Compounds identified in buffalo milk curd cheese (Bubalus bubalis) by LC-MS/MS

A fresh curd cheese made from water buffalo milk was extracted with ethanol and analysed by reverse-phase liquid chromatography with tandem mass spectrometry in positive ion mode. Compounds were named by matching fragmentation spectra to reference libraries.

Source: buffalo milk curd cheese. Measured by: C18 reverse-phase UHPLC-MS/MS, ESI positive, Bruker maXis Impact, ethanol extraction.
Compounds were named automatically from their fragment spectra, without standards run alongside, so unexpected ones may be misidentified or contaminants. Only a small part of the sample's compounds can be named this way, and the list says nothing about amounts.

- CAR 2:0
- Histidine
- Phenylalanine
- Tryptophan
- Tyrosine
- Tyrosyl-proline

Besides aromatic amino acids and the casein-derived dipeptide Tyr-Pro, acetylcarnitine (CAR 2:0) was identified; carnitine and its esters occur naturally in milk.